== Death domain-containing protein (THOC1), Gallus gallus ==

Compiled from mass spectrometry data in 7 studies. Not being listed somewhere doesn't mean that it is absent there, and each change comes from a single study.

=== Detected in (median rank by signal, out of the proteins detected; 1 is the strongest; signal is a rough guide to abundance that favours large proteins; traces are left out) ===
chondrogenic micromass culture; rank 1100 of 5900 (1 study)
midbrain; rank 1200 of 5800 (1 study)
DT40 cells; rank 1000 of 4100 (1 study)
liver; rank 2100 of 5300 (1 study)
bursa of Fabricius (Gallus gallus with Reticuloendotheliosis virus); rank 2400 of 5600 (1 study)
brain; rank 2700 of 6300 (1 study)

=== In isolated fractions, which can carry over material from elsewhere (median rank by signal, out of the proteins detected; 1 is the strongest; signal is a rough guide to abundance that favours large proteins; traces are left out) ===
DT40 cells, chromatin; rank 940 of 4200 (1 study)

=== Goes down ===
chondrogenic micromass cultures from chicken embryonic limb bud chondroprogenitor cells; day 15 vs day 1 of chondrogenic culture: 2.1x (n=3)
chondrogenic micromass cultures from chicken embryonic limb bud chondroprogenitor cells; day 6 vs day 1 of chondrogenic culture: 2x (n=3)

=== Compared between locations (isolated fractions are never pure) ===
Gallus gallus embryo cells; migrasomes (collagen) vs cell body: 1.8x lower (n=3)
Gallus gallus embryo cells; migrasomes (trypsin) vs cell body: 1.9x lower (n=2)